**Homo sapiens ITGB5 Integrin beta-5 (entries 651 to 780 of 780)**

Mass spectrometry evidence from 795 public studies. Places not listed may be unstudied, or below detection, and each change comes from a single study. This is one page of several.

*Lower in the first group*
- human H460 lung cancer cells; TM9SF2 knockdown vs non-targeting shRNA control: 1.7x (n=3)
- human HEK293 wild-type cells; hypoxia (1% O2, 1 week) vs normoxia (21% O2): 3.3x (n=3)
- human induced pluripotent stem cells undergoing hepatogenic differentiation; day 12 of HC3X differentiation vs day 0 undifferentiated: 2.4x (n=4)
- human induced pluripotent stem cells undergoing hepatogenic differentiation; day 20 of HC3X differentiation vs day 0 undifferentiated: 3.9x (n=4)
- human HT-1080 cells; NCGC-6782 (1 µM, 24 h) vs DMSO: 1.8x (n=4)
- human Huh7.5 hepatoma cells transduced with lentivirus; dengue virus 2 infection vs mock, in empty-vector control cells: 2.4x (n=5)
- induced hepatocytes differentiated from human iPSCs in culture vs human induced pluripotent stem cells; induced hepatocytes vs iPSCs, both control: 2.2x (n=5)
- human hiPSC-derived Ngn2-induced neurons vs human hiPSCs; Ngn2-induced neurons (18 days) vs hiPSCs: 2.1x (n=2)
- H9 human embryonic stem cells differentiating into induced neurons by NGN2 induction; day 1 vs day 0 of neuronal differentiation: 4.8x (n=2)
- H9 human embryonic stem cells differentiating into induced neurons by NGN2 induction; day 2 vs day 0 of neuronal differentiation: 5.3x (n=2)
- H9 human embryonic stem cells differentiating into induced neurons by NGN2 induction; day 4 vs day 0 of neuronal differentiation: 9.5x (n=2)
- H9 human embryonic stem cells differentiating into induced neurons by NGN2 induction; day 6 vs day 0 of neuronal differentiation: 15x (n=2); this study has 3 more such comparisons
- human iPSC-derived NGN2-induced glial-free excitatory neurons (igNeurons) differentiated from iPSCs; 9 days of differentiation vs undifferentiated iPSCs: quantified only in iPSC day 0 (n=3)
- human iPSC-derived NGN2-induced glial-free excitatory neurons (igNeurons) differentiated from iPSCs; day 40 neurons vs undifferentiated iPSCs: quantified only in iPSC day 0 (n=3)
- human iPSC-derived cells carrying doxycycline-inducible NGN2, cultured feeder-free; day 7 of neuronal induction vs undifferentiated iPSCs: 23x (n=3)
- human iPSC-derived cells carrying doxycycline-inducible NGN2, cultured feeder-free; day 14 of neuronal induction vs undifferentiated iPSCs: 11x (n=3)
- human induced pluripotent stem cells 201B7 vs human dermal fibroblasts HDF1388 in culture; iPSC 201B7 vs parental dermal fibroblasts: 6.2x (n=3)
- infrarenal abdominal aorta tissue from human adults; aneurysm tissue without thrombus vs control aorta: 4.7x (n=5)
- macrophages differentiated from human induced pluripotent stem cells; IFNγ plus LPS (48 h) vs untreated: 2.9x (n=3)
- macrophages differentiated from human induced pluripotent stem cells; IFNγ plus LPS vs IL-4 (48 h): 1.9x (n=3)
- human KOLF2.1J iPSCs differentiated into neurons in culture; day 3 of neuronal differentiation vs undifferentiated iPSCs: 7.4x (n=5)
- human KOLF2.1J iPSCs differentiated into neurons in culture; day 7 of neuronal differentiation vs undifferentiated iPSCs: 15x (n=5)
- human KOLF2.1J iPSCs differentiated into neurons in culture; day 10 of neuronal differentiation vs undifferentiated iPSCs: 15x (n=5)
- human NGN3-inducible iPSC-derived neurons (NGN3m line) differentiated in culture; day 1 vs day 0 of doxycycline-induced NGN3 differentiation: 4.1x (n=3)
- human NGN3-inducible iPSC-derived neurons (NGN3m line) differentiated in culture; day 3 vs day 0 of doxycycline-induced NGN3 differentiation: quantified only in Day 0 (n=3)
- human NGN3-inducible iPSC-derived neurons (NGN3m line) differentiated in culture; day 5 vs day 0 of doxycycline-induced NGN3 differentiation: quantified only in Day 0 (n=3)
- human jejunal enteroids derived from adult stem cells; apical-out suspension culture vs Matrigel culture, both in differentiation medium for 6 days: 8.6x (n=4)
- immortalized human KM155C25 skeletal muscle satellite cells; differentiation day 4 (96 h) vs proliferating myoblasts (day -1): 1.3x (n=3)
- fresh-frozen tumour tissue from patients with liver or bile duct cancers; hepatocellular carcinoma vs intrahepatic cholangiocarcinoma on normal liver: 2.7x (n=6)
- membrane proteins from human lung adenocarcinoma cell lines; CL1-5 cell line vs CL1-0 cell line: 2.8x (n=3)
- early-stage non-small cell lung cancer tumours; large cell neuroendocrine carcinoma vs adenocarcinoma: 1.5x (n=10)
- human MCF7 breast cancer cells; long-term estrogen-deprived (LTED) vs parental, both serum-starved and unstimulated: 1.7x (n=3)
- human MCF7 breast cancer cells; tamoxifen-resistant (TAMR) vs parental, both serum-starved and unstimulated: 3.3x (n=3)
- human MCF7 breast cancer cells; tamoxifen-resistant (TAMR) cells with 4-hydroxytamoxifen vs parental cells in normal medium: 2x (n=3)
- human MDA-MB-231 breast cancer cells; Melbourne Medium vs conventional DMEM, both in 2D culture: 1.7x (n=4)
- human MDA-MB-231 triple-negative breast cancer cells; TR-57 (150 nM, 48 h) vs DMSO vehicle: 1.8x (n=11)
- human MDA-MB-435 cells; CPYPP (10 µM, 24 h) vs untreated: 1.9x (n=2)
- human MOLM-14 acute myeloid leukemia cells; 100 nM crenolanib vs DMSO control: 1.3x (n=3)
- surface proteins of human monocyte-derived macrophages differentiated in culture from CD14+ blood monocytes; interferon gamma (M1 polarisation) vs M-CSF-only control: 9.7x (n=2)
- surface proteins of human monocyte-derived macrophages differentiated in culture from CD14+ blood monocytes; interleukin-4 (M2a polarisation) vs M-CSF-only control: 2.2x (n=2)
- in vitro polarized macrophages derived from blood monocytes of healthy donors; M1 polarization (LPS + IFN-gamma) vs M2 polarization (IL-4 + IL-13): 2.8x (n=3)
- primary human myotubes differentiated in culture from skeletal muscle myoblasts in serum-free medium; IGF1 supplementation vs none, day 3 of differentiation: 1.5x (n=4)
- primary human myotubes differentiated in culture from skeletal muscle myoblasts in serum-free medium; IGF1 supplementation vs none, day 8 of differentiation: 1.5x (n=4)
- primary human myotubes differentiated in culture from skeletal muscle myoblasts in serum-free medium; IGF1 supplementation vs none, day 9 of differentiation: 1.5x (n=4)
- primary human myotubes differentiated in culture from skeletal muscle myoblasts in serum-free medium; IGF1 supplementation vs none, day 10 of differentiation: 2x (n=4)
- primary human myotubes differentiated in culture from skeletal muscle myoblasts in serum-free medium; day 10 vs day 1 of differentiation, with IGF1: 2.6x (n=4)
- human OE33 oesophageal adenocarcinoma cells; radioresistant OE33R vs parental radiosensitive OE33P: 1.7x (n=4)
- human OMM2.5 uveal melanoma cells expressing Cas9 with a doxycycline-inducible CDS2 sgRNA; doxycycline-induced CDS2 knockout vs DMSO vehicle: 2.3x (n=3)
- human PANC-1 pancreatic cancer cells; P3H1 siRNA vs control siRNA: 1.8x (n=3)
- human induced pluripotent stem cell-derived retinal pigment epithelium monolayers; 12 h after enzymatic dissociation vs undissociated monolayer: 1.3x (n=3)
- human RPE1 cells arrested in G1 with palbociclib; palbociclib alone (enlarged) vs palbociclib plus Torin1 for 6 days: 1.9x (n=3)
- human RPE1 cells arrested in G1 with palbociclib; enlarged cells vs contact-inhibited cells, both in palbociclib for 6 days: 2.1x (n=3)
- in vitro differentiated human SGBS adipocytes; 10 µM TBBPS vs DMSO (4 days): 1.5x (n=4)
- in vitro differentiated human SGBS adipocytes; rosiglitazone vs DMSO (8 days): 1.6x (n=3)
- in vitro differentiated human SGBS adipocytes; 10 µM TBBPS vs DMSO (8 days): 1.7x (n=4)
- in vitro differentiated human SGBS adipocytes; 10 µM TCBPS vs DMSO (8 days): 1.8x (n=4)
- human SKBR3 cells; 10-fold excess cysteine vs complete medium (24 h): 2.3x (n=3)
- human SKOV3-IP1 ovarian cancer cells; 500 nM decitabine vs untreated: 2.3x (n=3)
- formalin-fixed paraffin-embedded soft tissue sarcoma tumours from patients; synovial sarcoma vs undifferentiated pleomorphic sarcoma: 2.2x (n=8)
- sonicate fluid from arthroplasty components removed at revision surgery from people; periprosthetic joint infection vs non-infectious arthroplasty failure: 3.3x (n=24)
- human SUM159 breast cancer cells; MZ1-resistant vs parental: 1.9x (n=4)
- human U251 glioblastoma cells; 10 µM L41 (72 h) vs untreated: 1.9x (n=3)
- human U-2 OS osteosarcoma cells; 32 °C vs 37 °C in non-silencing control cells: 1.9x (n=4)
- human U-2 OS osteosarcoma cells; 32 °C vs 37 °C in CPSF6 knockdown cells: 1.7x (n=4)

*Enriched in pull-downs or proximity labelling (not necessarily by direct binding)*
- streptavidin pull-downs from human A2780 ovarian cancer cells expressing mycBirA*; mycBirA*-Rab11a vs mycBirA* alone: quantified only in Rab11a (n=4)
- streptavidin pull-downs from human A2780 ovarian cancer cells expressing mycBirA*; mycBirA*-Rab25 vs mycBirA* alone: quantified only in Rab25 (n=4)
- anti-HA pull-downs from human A375 melanoma cells; HA-EDEM2 pull-down vs empty vector pull-down: 6.1x (n=3)
- anti-HA pull-downs from human A549 cells expressing HA-tagged viral proteins; HA-SARS-CoV ORF8 pull-down vs control pull-down: 6.6x (n=4)
- streptavidin pull-downs of biotinylated proteins from CD9-knockout human A549 lung epithelial cells; CD9-TurboID vs cytosolic TurboID, 30 min biotin: 330x (n=3)
- streptavidin pull-downs of biotinylated proteins from CD9-knockout human A549 lung epithelial cells; CD9-TurboID vs cytosolic TurboID, 60 min biotin: 500x (n=3)
- streptavidin pull-downs of biotinylated proteins from CD9-knockout human A549 lung epithelial cells; CD9-TurboID vs cytosolic TurboID, 240 min biotin: 240x (n=3)
- extracellular vesicles from primary human adipose-derived stem/stromal cells cultured in serum-free medium vs conditioned medium of primary human adipose-derived stem/stromal cells cultured in serum-free medium; extracellular vesicles vs conditioned medium: quantified only in ASC vesicles (n=3)
- anti-HA Lyso-IP from human ARPE19 cells; TMEM192-HA Lyso-IP of wild type cells vs cells without HA tag: 2.7x (n=4)
- surface-biotinylated proteins from immortalized human astrocyte cell line; biotin-labelled surface pull-down vs no-biotin control: quantified only in Astro biotin (n=3)
- streptavidin pull-downs of surface proximity-biotinylated proteins from human BLM melanoma cells; anti-PD-L1 proximity biotinylation pull-down vs IgG1 isotype control: 3.6x (n=3)
- streptavidin pull-downs from sucrose-gradient fractions of human cells expressing MyrPalm-BirA*; biotin vs no biotin in MyrPalm-BirA* cells: quantified only in MyrPalm plus biotin (n=3)
- streptavidin pull-downs from sucrose-gradient fractions of human cells expressing MyrPalm-BirA* vs streptavidin pull-downs from sucrose-gradient fractions of human cells expressing BirA*; MyrPalm-BirA* with biotin vs non-targeted BirA*: quantified only in MyrPalm plus biotin (n=2)
- avidin pull-downs from cultured human epithelial cells surface-labelled on ice; furan-biotin BF with NBS oxidation vs DMSO only: quantified only in BF + NBS (n=3)
- avidin pull-downs from cultured human epithelial cells surface-labelled on ice; furan-biotin BF6 with NBS oxidation vs DMSO only: quantified only in BF6 + NBS (n=3)
- neutravidin pull-downs of clicked probe-labeled proteins from human epithelial cancer cells; x-alk-TA probe with UV vs without UV: 5.1x (n=4)
- anti-FLAG pull-downs from human HEK293 cells; FLAG-ACAD11 pull-down vs empty vector control pull-down: 2.4x (n=5)
- cell surface of human 293T cells; biotinylated glycoproteins vs non-biotinylated background, parental cells: 290x (n=4)
- cell surface of human 293T cells; biotinylated glycoproteins vs non-biotinylated background, TECPR2 mutant cells: 190x (n=4)
- streptavidin pull-downs from ER membrane fractions of human HEK293T cells treated with oleic acid; TurboID-TMEM120A vs TurboID-NES: 6.4x (n=3)
- streptavidin pull-downs of cell-surface proximity-labelled human MEL562 melanoma cells; TLR7 probe vs IgG control: 10x (n=3)
- streptavidin pull-downs of biotinylated proteins from human MRC-5/hTERT lung fibroblasts expressing TurboID fusions; TYK2-TurboID vs TurboID-GFP-NES, no IFN-α2: quantified only in TYK2 0 min (n=3)
- streptavidin pull-downs of biotinylated proteins from human MRC-5/hTERT lung fibroblasts expressing TurboID fusions; TYK2-TurboID vs TurboID-GFP-NES, both with IFN-α2 for 20 min: quantified only in TYK2 20 min (n=3)
- streptavidin pull-downs of biotinylated proteins from human MRC-5/hTERT lung fibroblasts expressing TurboID fusions; TYK2-TurboID vs TurboID-GFP-NES, both with IFN-α2 for 120 min: quantified only in TYK2 120 min (n=3)
- probe-labelled, click-enriched proteins from human PANC-1 cells overexpressing ZDHHC20; ZDHHC20(Y181G) vs wild-type ZDHHC20, both labelled with 18-Bz probe: quantified only in Y181G mutant (n=4)
- streptavidin pull-downs from patient-derived glioblastoma culture U3047MG; endocytosed biotinylated capture vs control capture, hypoxia: 11x (n=3)
- streptavidin pull-downs from human U87MG glioma cells; surface-biotinylated capture vs control capture, normoxia: 8.1x (n=3)
- streptavidin pull-downs from human U87MG glioma cells; endocytosed biotinylated capture vs control capture, normoxia: 18x (n=3)
- streptavidin pull-downs of biotinylated proteins from human umbilical vein endothelial cells (HUVEC); Rab27a-APEX2 pull-down vs NES-APEX2 pull-down: 2.1x (n=3)

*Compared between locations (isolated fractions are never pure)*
- guanidine-HCl extracts of thoracic aortic aneurysm tissue from patients; heparin cation exchange peak vs protein extract: 3.2x lower (n=4)
- Homo sapiens culture medium; CAF secretome vs colorectal cancer cell secretome: 1.6x higher (n=9)
- Homo sapiens cardiac progenitor cells extracellular vesicles; P1 subpopulation vs unfractionated bulk sEVs: 2.3x higher (n=4)
- Homo sapiens cardiac progenitor cells extracellular vesicles; P2 subpopulation vs unfractionated bulk sEVs: 1.9x higher (n=4)
- Homo sapiens CD4+ T cells; membrane/organelle fraction vs cytosol, resting cells: 2.5x higher (n=3)
- cortical brain tissue of healthy adult humans; isolated cerebral vessels vs bulk cortical tissue: 9.7x higher (n=4)
- Homo sapiens; cultured fibroblasts vs cultured keratinocytes: 2.1x higher (n=5)
- conditioned medium of human DiFi colorectal cancer cells; exomeres vs extracellular vesicle pellet, 2D culture: quantified only in EV pellet 2D (n=3)
- conditioned medium of human DiFi colorectal cancer cells; supermeres vs extracellular vesicle pellet, 2D culture: quantified only in EV pellet 2D (n=3)
- conditioned medium of human DiFi colorectal cancer cells grown in a 3D hollow-fiber bioreactor; non-vesicular fraction vs small EVs: quantified only in Small EVs (n=4)
- Homo sapiens hCMEC/D3 cells; plasma membrane vs crude membrane in hCMEC/D3 cells: 1.7x higher (n=3)
- Homo sapiens; immortalized HCMEC/D3 cells vs primary HBMVEC: 1.9x lower (n=3)
- Homo sapiens; hepatic stellate cells vs hepatocytes: 12x higher (n=3)
- Homo sapiens; HepG2 cells vs PH5CH hepatocytes: 5.3x higher (n=3)
- Homo sapiens; HLE cells vs PH5CH hepatocytes: 3.9x higher (n=3)
- Homo sapiens; HUVECs vs iPSCs: 2.2x higher (n=3)
- Homo sapiens; hiPS cells vs HEK293 cells, both carrying inducible KRAB-dCas9: 93x higher (n=3)
- Homo sapiens; KURAMOCHI vs OVSAHO cells: 1.9x higher (n=6)
- Homo sapiens; KURAMOCHI vs CAOV3 cells: 1.7x higher (n=6)
- Homo sapiens; liver sinusoidal endothelial cells vs hepatocytes: 2.8x higher (n=3)
- laser-microdissected formalin-fixed paraffin-embedded lung sections from people with idiopathic pulmonary fibrosis; blood vessels vs alveoli: 2.3x higher (n=3)
- Homo sapiens extracellular vesicles; MDA-MB-231 exosomes vs MCF7 exosomes: 3.7x lower (n=4)
- Homo sapiens extracellular vesicles; MDA-MB-453 exosomes vs MCF7 exosomes: 3.5x lower (n=4)
- Homo sapiens; stroma vs tumor epithelium: 3.5x higher (n=15)
- Homo sapiens; PC3 vs 22RV1 cells, both vehicle controls in full medium: 3.8x lower (n=2)
- Homo sapiens; RKO cells vs iPSCs: 2.2x lower (n=3)
- human SW480 colorectal cancer cells; small extracellular vesicles vs cell lysate: 98x higher (n=3)
- human SW480 colorectal cancer cells; large extracellular vesicles vs cell lysate: 91x higher (n=3)
- human SW480 colorectal cancer cells; small membrane-bound remnants vs cell lysate: 24x higher (n=3)
- Homo sapiens trophectoderm stem cells; extracellular vesicles vs whole cell lysate: 29x higher (n=6)

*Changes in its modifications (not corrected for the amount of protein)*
- K756 GlyGly(K) remnant of ubiquitin and ISG15 conjugation (P18084): lipid droplets isolated from oleic acid-treated, Mycobacterium tuberculosis-infected human THP-1 macrophages; ISG15 knockdown vs control: 1.8x higher (n=3)
- S770 phosphorylation (P18084): human cardiac myocytes (HCM) in culture; 10% serum (10 min) vs untreated: 2.1x lower (n=4)
- S770 phosphorylation (P18084): human DLD-1 cells; 10% serum (10 min) vs untreated: 1.7x lower (n=4)
- S770 phosphorylation (P18084): human ML-1 cells; 10% serum (10 min) vs untreated: 2x lower (n=4)
- S779 phosphorylation (P18084): human A549 cells; HBSS starvation (1 h) vs fed DMEM: 2x higher (n=6)
- S779 phosphorylation (P18084): human RPE1 epithelial cells; DYRK1B-SFB overexpression (doxycycline, 36 h) vs DYRK1B control line: 1.5x lower (n=2)
- T782 phosphorylation (P18084): human HCT116 cells; Salmonella infection (30 min) vs uninfected: 1.8x higher (n=3)